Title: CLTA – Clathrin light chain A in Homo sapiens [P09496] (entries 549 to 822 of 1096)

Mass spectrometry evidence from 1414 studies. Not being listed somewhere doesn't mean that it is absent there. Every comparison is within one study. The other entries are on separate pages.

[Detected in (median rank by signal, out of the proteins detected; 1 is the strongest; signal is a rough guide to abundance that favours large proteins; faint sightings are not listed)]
• HPDE cells; #910 of 2500 (1 study)
• HGEK-16 gingival keratinocytes (Homo sapiens with Aggregatibacter actinomycetemcomitans); #1000 of 3300 (1 study)
• OE33 cells; #1200 of 4600 (2 studies)
• MNT-1 cells; #1400 of 5800 (2 studies, 440 to 2300)
• mural thrombus; #760 of 1700 (1 study)
• BT-549 cells; #1400 of 5900 (4 studies, 470 to 2700)
• liver spheroids; #1100 of 3700 (2 studies, 960 to 1300)
• alveoli; #680 of 1400 (1 study)
• infrarenal aorta; #880 of 2300 (1 study)
• ovary; #1100 of 3600 (2 studies, 910 to 1300)
• pancreatic cancer cells; #1400 of 6300 (3 studies, 460 to 2300)
• WaGa cells (Homo sapiens with Merkel cell polyomavirus); #1200 of 4200 (1 study)
• N/TERT-1 keratinocytes; #1500 of 6900 (1 study)
• AML blasts; #1400 of 5800 (2 studies, 860 to 1900)
• tonsil; #1100 of 3600 (2 studies, 830 to 1400)
• retina; #1200 of 4100 (2 studies, 1100 to 1200)
• MOLT-16 cells; #1100 of 3400 (1 study)
• NCH82 cells; #950 of 2600 (1 study)
• intestinal organoids; #650 of 1200 (2 studies, 380 to 910)
• pancreatic stellate cells; #960 of 2600 (2 studies, 410 to 1500)
• MDA-MB-415 cells; #1200 of 4000 (1 study)
• HFFF2 cells; #1500 of 6700 (1 study)
• MOLT-4 cells; #1400 of 5600 (2 studies, 1100 to 1800)
• lentoid bodies; #1800 of 8700 (1 study)
• urothelial tumor cells; #1200 of 3700 (1 study)
• visceral adipose tissue; #850 of 2000 (2 studies, 810 to 880)
• chronic lymphocytic leukemia cells; #1100 of 3600 (2 studies, 640 to 1600)
• MEL202 R625G-DEG cells; #1700 of 7900 (1 study)
• colon mucosa; #1200 of 3700 (4 studies, 1000 to 1500)
• LN-229 cells; #620 of 1100 (1 study)
• NALM-6 cells; #1700 of 8100 (1 study)
• prostate; #960 of 2500 (3 studies, 910 to 1600)
• skeletal muscle myotubes; #1100 of 3600 (1 study)
• DKFZ-BT66 cells; #1400 of 5700 (1 study)
• rectal cancer; #1200 of 4000 (1 study)
• MUTZ-3 cells; #1200 of 4200 (1 study)
• SUM159PT cells; #1400 of 5600 (5 studies, 630 to 3100)
• hepatocyte spheroids; #1100 of 3400 (2 studies)
• medulla oblongata; #1000 of 2900 (1 study)
• luminal progenitor cells; #1500 of 5800 (1 study)
• kidney organoids; #1200 of 3800 (2 studies, 530 to 1900)
• 451Lu cells; #1200 of 4000 (1 study)
• jejunal enteroids; #1600 of 6700 (1 study)
• femoral artery; #1200 of 3600 (1 study)
• 1321N1 cells; #2000 of 11000 (1 study)
• iPSC-derived microglia; #1300 of 4800 (4 studies, 590 to 2100)
• CD34+ hematopoietic stem/progenitor cells; #1600 of 7000 (1 study)
• C1R cells; #920 of 2200 (1 study)
• HPB-ALL cells; #1100 of 3200 (1 study)
• A549-hACE2 cells; #1600 of 6700 (1 study)
• sonicate fluid; #850 of 1900 (2 studies, 500 to 1200)
• olfactory bulb; #1100 of 3000 (2 studies, 850 to 1300)
• amnion; #910 of 2100 (1 study)
• brainstem; #1300 of 4000 (1 study)
• CD8+ T cells; #880 of 2000 (2 studies, 230 to 1500)
• esophagus; #1500 of 5900 (2 studies, 470 to 2600)
• subcutaneous adipose tissue; #1100 of 3100 (4 studies, 390 to 1600)
• iPSC-derived midbrain progenitor cells; #1600 of 6700 (1 study)
• liver; #1400 of 4800 (15 studies, middle half 920 to 2000)
• glioblastoma stem cells; #1100 of 2900 (2 studies, 810 to 1300)
• MDA-MB-468 cells; #1500 of 5400 (4 studies, 890 to 1800)
• HSB-2 cells; #1200 of 3300 (1 study)
• HCA2 fibroblasts; #900 of 2000 (1 study)
• metastatic pancreatic ductal adenocarcinoma tumor; #1700 of 7000 (1 study)
• 293T cells; #1500 of 5400 (2 studies, 1000 to 2000)
• A549-hACE2 cells (Homo sapiens with Severe acute respiratory syndrome coronavirus 2); #1700 of 6700 (1 study)
• pancreatic duct-like organoids; #1500 of 5200 (2 studies, 310 to 2600)
• A1847 cells; #1400 of 4400 (1 study)
• astrocytes (Homo sapiens with Human immunodeficiency virus 1 with Severe acute respiratory syndrome coronavirus 2); #1500 of 5600 (1 study)
• HepaRG cells; #960 of 2200 (3 studies, 720 to 1200)
• KARPAS-45 cells; #1200 of 3400 (1 study)
• myocardium; #1100 of 2800 (1 study)
• T47D cells; #1300 of 4300 (8 studies, middle half 610 to 1700)
• HaCaT cells; #1600 of 5800 (5 studies, 940 to 2400)
• WPMY-1 cells; #1100 of 3100 (1 study)
• Expi293F cells; #1200 of 3400 (1 study)
• P12-ICHIKAWA cells; #1200 of 3300 (1 study)
• low-density neutrophils; #1200 of 3200 (1 study)
• BT-20 cells; #1600 of 6000 (2 studies)
• primary hepatocytes; #1200 of 3300 (2 studies, 1100 to 1400)
• HFFF-TERT fibroblasts (Homo sapiens with Human betaherpesvirus 5); #1700 of 7000 (2 studies, 1600 to 1900)
• occipital artery; #1400 of 4200 (1 study)
• cardiac organoids; #1500 of 5200 (2 studies, 1400 to 1700)
• hepatocytes; #1300 of 3500 (7 studies, 730 to 1600)
• induced regulatory T cells; #1200 of 3500 (1 study)
• LS1034 cells; #1900 of 7900 (1 study)
• cytotrophoblast progenitor cells; #1200 of 2900 (1 study)
• intestinal epithelial cell monolayers; #1600 of 5500 (1 study)
• SW620 cells; #1800 of 6700 (4 studies, 1100 to 2600)
• A549 cells (Homo sapiens with Simian adenovirus Y25 with Severe acute respiratory syndrome coronavirus 2); #1700 of 6400 (1 study)
• skin organoid epidermis; #1800 of 7100 (1 study)
• HFFF-TERT fibroblasts (Homo sapiens with human cytomegalovirus); #1900 of 7300 (1 study)
• dermal microvascular endothelial cells; #1800 of 6700 (2 studies, 590 to 3000)
• A431/CCKBR cells; #1300 of 3500 (1 study)
• KM12SM cells; #1800 of 6700 (1 study)
• SW480 and SW620 cells; #1300 of 3700 (1 study)
• nasal secretions; #820 of 1400 (1 study)
• temporal artery; #1400 of 4200 (1 study)
• KM12 cells; #1600 of 5500 (2 studies, 1200 to 2100)
• UPMM3 cells; #1300 of 3200 (1 study)
• CHLA-266 cells; #1200 of 2700 (1 study)
• meibomian gland carcinoma cells; #1400 of 3800 (1 study)
• craniopharyngioma; #1400 of 3600 (1 study)
• NCI-H1975 cells; #1700 of 5500 (2 studies, 1400 to 2000)
• peripheral blood leukocytes; #1400 of 4100 (1 study)
• bronchial epithelial cells (Homo sapiens with Severe acute respiratory syndrome-related coronavirus); #1700 of 5400 (1 study)
• N/TERT keratinocytes; #1600 of 4700 (1 study)
• HFFF-TERT fibroblasts; #1900 of 6900 (2 studies, 1800 to 2000)
• urothelial tumoroids; #1400 of 3800 (1 study)
• MO3.13 cells; #1200 of 2600 (2 studies, 960 to 1400)
• iPS cells; #1300 of 3400 (5 studies, 1000 to 1700)
• endothelial cells; #1200 of 2700 (2 studies, 510 to 1900)
• ABC-1 cells; #1300 of 3300 (1 study)
• testis; #1400 of 3900 (2 studies, 1300 to 1600)
• HFFF-TERT fibroblasts (Homo sapiens with Vaccinia virus); #1900 of 6900 (2 studies, 1800 to 2100)
• HCC1937 cells; #1500 of 4100 (1 study)
• UPMM2 cells; #1300 of 3000 (1 study)
• oral squamous cell carcinoma; #1600 of 4600 (1 study)
• renal proximal tubular epithelial cells (Homo sapiens with BK polyomavirus); #2100 of 7500 (1 study)
• MCF7-TR cells; #850 of 1300 (1 study)
• endometrium; #1500 of 4000 (1 study)
• bronchial epithelial cells; #1400 of 3600 (2 studies, 1200 to 1700)
• trophectoderm stem cells; #1300 of 3000 (1 study)
• B cells; #1300 of 2900 (3 studies, 92 to 1500)
• bone marrow stromal stem cells; #1500 of 3700 (1 study)
• myotubes; #1200 of 2500 (3 studies, 690 to 1500)
• renal proximal tubular epithelial cells; #2100 of 7500 (1 study)
• skull; #1600 of 4200 (2 studies, 860 to 2300)
• bronchial epithelial cells (Homo sapiens with Severe acute respiratory syndrome coronavirus 2); #1800 of 5400 (1 study)
• retinal pigment epithelium; #2100 of 7100 (1 study)
• interventricular septum; #1800 of 5400 (1 study)
• left atrium; #1800 of 5300 (1 study)
• blood; #1400 of 3400 (1 study)
• PeTa cells; #1500 of 3700 (1 study)
• MDA-MB-436 cells; #1000 of 1600 (1 study)
• SU.86.86 cells; #2200 of 7900 (1 study)
• gastric tumor tissue immune cells; #1000 of 1600 (1 study)
• prostate tumor xenograft; #970 of 1500 (1 study)
• LS174T cells; #1700 of 4700 (2 studies, 920 to 2500)
• LM3 cells; #1800 of 5300 (1 study)
• thyroid; #1100 of 1900 (2 studies, 980 to 1200)
• 1411H cells; #1200 of 2100 (1 study)
• keratinocytes; #1600 of 4000 (5 studies, 1200 to 2400)
• KM12C cells; #2100 of 6800 (1 study)
• skull bone marrow; #1700 of 4300 (1 study)
• Tig120 fibroblasts; #1500 of 3500 (1 study)
• 92-1 cells; #1400 of 2900 (1 study)
• seminal vesicle; #1100 of 1800 (1 study)
• ileum; #1600 of 3500 (1 study)
• heart; #1700 of 4200 (3 studies, 1100 to 2800)
• macrophages; #1600 of 3600 (2 studies, 690 to 2500)
• THP-1 macrophages (Homo sapiens with Vaccinia virus); #2200 of 7200 (1 study)
• thymus; #1500 of 3100 (1 study)
• TT cells; #2400 of 8100 (1 study)
• PEO1 cells; #2100 of 6300 (1 study)
• meninges; #1400 of 2800 (2 studies, 1300 to 1500)
• uterine fluid; #1300 of 2400 (1 study)
• RERF-LC-KJ cells; #1500 of 3300 (1 study)
• MCF10A cells; #1800 of 4900 (8 studies, middle half 1500 to 2500)
• left ventricle; #2000 of 5600 (4 studies, 1300 to 2900)
• patient-derived tumoroids; #2200 of 6600 (1 study)
• H226 cells; #1500 of 3100 (1 study)
• KYSE-270 cells; #2400 of 8300 (1 study)
• SCC-25 cells; #1500 of 3300 (1 study)
• CD3+ T cells; #1500 of 3100 (1 study)
• EA.hy926 cells; #2400 of 7900 (2 studies, 480 to 4400)
• jejunal enterocytes; #2200 of 6200 (1 study)
• cervical squamous cell carcinoma cells; #2200 of 6300 (1 study)
• naive T cells; #2000 of 5400 (1 study)
• triple-negative breast cancer cells; #1300 of 2300 (1 study)
• OCI-Ly1 cells; #2500 of 7900 (1 study)
• A673 cells; #2100 of 5900 (2 studies, 2000 to 2300)
• Hs 578T cells; #2100 of 5600 (2 studies, 900 to 3300)
• TEX cells; #2300 of 6800 (1 study)
• meningioma; #1300 of 2100 (1 study)
• jejunal mucosa; #2300 of 6400 (1 study)
• colon submucosa/wall; #1600 of 3000 (1 study)
• RC-K8 cells; #2500 of 7800 (1 study)
• placenta barrier model; #2400 of 7000 (1 study)
• diffuse intrinsic pontine glioma cells; #1500 of 2600 (1 study)
• Hs 766T cells; #1500 of 2700 (1 study)
• bronchoalveolar lavage fluid; #1300 of 2000 (3 studies, 530 to 1800)
• KBM-7 cells; #2600 of 7500 (1 study)
• tumor interstitial fluid; #1400 of 2200 (1 study)
• stratum corneum; #1800 of 3500 (1 study)
• pelvis bone marrow; #2200 of 5500 (1 study)
• adipocytes; #1800 of 3700 (2 studies, 1800 to 1900)
• right atrium; #2200 of 5200 (2 studies, 2100 to 2200)
• fibroblasts (Homo sapiens with Murine respirovirus); #2600 of 7300 (1 study)
• COR-L24 cells; #2800 of 8500 (1 study)
• NUGC cells; #1400 of 2200 (1 study)
• memory T cells; #2300 of 5500 (1 study)
• HaCaT cells (Homo sapiens with Human alphaherpesvirus 1); #2300 of 5800 (1 study)
• CuFi-5 cells; #1900 of 3700 (1 study)
• hepatocyte-like cells; #1800 of 3300 (1 study)
• HEK293T cells (Homo sapiens with Severe acute respiratory syndrome coronavirus 2); #2300 of 5200 (1 study)
• OECM-1 cells; #2600 of 6700 (1 study)
• mammary xenograft tumor (Homo sapiens with Mus musculus); #2800 of 8100 (1 study)
• sputum; #1400 of 2000 (1 study)
• hTERT-BJ-5ta fibroblasts; #1500 of 2300 (1 study)
• MKN cells; #1500 of 2200 (1 study)
• osteoblasts; #2800 of 7100 (1 study)
• NUGC-4 cells; #1600 of 2300 (1 study)
• iPSC-derived neurons; #2700 of 6600 (5 studies, 520 to 3300)
• midbrain organoids; #2200 of 4400 (2 studies, 640 to 3800)
• stem cell-derived cardiomyocyte aggregates; #2100 of 4000 (1 study)
• SW1990 cells; #2800 of 7000 (1 study)
• HLE-B3 cells; #2300 of 4600 (1 study)
• internal thoracic artery endothelial cells; #1900 of 3000 (1 study)
• conventional CD4+ T cells; #1900 of 3000 (1 study)
• AsPC-1 cells; #2200 of 4000 (3 studies, 550 to 2400)
• monocytes (Homo sapiens with Zika virus); #1900 of 2800 (1 study)
• HepAD38 cells; #2400 of 4400 (1 study)
• trophectoderm-like cells; #3400 of 8600 (1 study)
• K029A cells; #3000 of 6600 (1 study)
• 3D bone model; #2100 of 3300 (1 study)
• mammary epithelial and breast cancer cell lines; #2400 of 4300 (1 study)
• Ishikawa cells; #2700 of 5400 (2 studies, 1100 to 4300)
• paraganglioma; #2300 of 3500 (1 study)
• HCCLM3 cells; #3000 of 5800 (1 study)
• teratoma; #2300 of 3400 (1 study)
• hepatic progenitor cells; #2400 of 3400 (1 study)
• HBEC3-KT cells; #2800 of 4600 (1 study)
• prostate cancer organoids; #3500 of 7100 (1 study)
• MDA-MB-231-LM2 cells; #3100 of 5600 (1 study)
• NCI-H660 cells; #4100 of 9500 (1 study)
• thoracic aorta; #3500 of 6800 (1 study)
• JJN-3 cells; #3900 of 8400 (1 study)
• naive pluripotent stem cells; #2800 of 4300 (1 study)
• intermediate monocytes; #2800 of 4100 (1 study)
• NCI-H1568 cells; #3600 of 7200 (1 study)
• anterior lens capsule; #3300 of 5500 (1 study)
• LM2 cells; #3800 of 7400 (1 study)
• NCI-H929 cells; #4300 of 8500 (1 study)
• urothelial cells (Homo sapiens with BK polyomavirus); #4200 of 7500 (1 study)
• urothelial cells; #4200 of 7500 (1 study)
• SCaBER cells; #3800 of 5400 (1 study)
• hippocampal graft (Homo sapiens with Mus musculus); #4900 of 7600 (1 study)
• cultured breast cell line; #4800 of 6900 (1 study)
• Flp-In T-REx 293 cells; #5500 of 8300 (1 study)

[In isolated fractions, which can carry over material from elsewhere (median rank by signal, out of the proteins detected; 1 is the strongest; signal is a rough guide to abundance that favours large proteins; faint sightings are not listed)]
• endometrial tumor, extracellular vesicles; #18 of 900 (1 study)
• hippocampus, RIPA buffer extract; #110 of 4200 (1 study)
• RL95-2 cells, extracellular vesicles; #68 of 1400 (1 study)
• THP-1 macrophages, culture medium; #49 of 430 (1 study)
• hippocampus, lysis buffer extract; #160 of 4300 (1 study)
• MDA-MB-231 cells, cytosol; #160 of 4200 (1 study)
• K562 cells, extracellular vesicles; #95 of 1200 (1 study)
• retina, RIPA buffer extract; #200 of 4600 (1 study)
• white matter, extracellular vesicles; #180 of 3500 (1 study)
• LAPC-4 cells, extracellular vesicles; #220 of 5600 (1 study)
• Huh7 cells, polysomes; #100 of 1100 (1 study)
• IMR-90 cells, insoluble fraction; #300 of 7300 (1 study)
• HEK293T cells, extracellular vesicles; #170 of 2100 (3 studies, 160 to 440)
• BxPC-3 cells, extracellular vesicles; #220 of 3600 (2 studies, 190 to 240)
• MDA-MB-231 cells, membranes; #240 of 4300 (1 study)
• frontal cortex, high-speed pellet; #120 of 1100 (1 study)
• appendix, lysosome-enriched fraction; #170 of 2100 (1 study)
• iPSC-derived motor neurons, synaptosomes; #230 of 3300 (1 study)
• C91/PL cells, virions (Homo sapiens with Human T-lymphotropic virus 1); #180 of 2100 (1 study)
• endothelial cell-pericyte junctions, cell-cell junctions; #100 of 630 (1 study)
• prefrontal cortex, small extracellular vesicles; #93 of 510 (1 study)
• retina, lysis buffer extract; #280 of 4400 (1 study)
• iPSC-derived astrocytes, extracellular vesicles (Homo sapiens with JC polyomavirus); #250 of 3600 (1 study)
• neuroblastoma tumoroids, culture medium; #150 of 1200 (1 study)
• A3.01 cells, extracellular vesicles; #120 of 770 (1 study)
• MDA-MB-231 cells, nucleus; #320 of 4600 (1 study)
• vascular smooth muscle cells, extracellular vesicles; #310 of 3900 (1 study)
• frontal cortex, aggregate-depleted supernatant; #200 of 1500 (1 study)
• MDA-MB-231 cells, extracellular vesicles; #240 of 2000 (4 studies, 130 to 560)
• foreskin fibroblasts, nucleus; #360 of 4500 (1 study)
• fetal cortex cerebroids, soluble ECM fraction; #290 of 2800 (1 study)
• MCF7 cells, nucleus; #180 of 980 (1 study)
• foreskin fibroblasts, cytoplasm; #430 of 5900 (1 study)
• brain microvascular endothelial cells, extracellular vesicles (Homo sapiens with Escherichia coli); #200 of 1200 (1 study)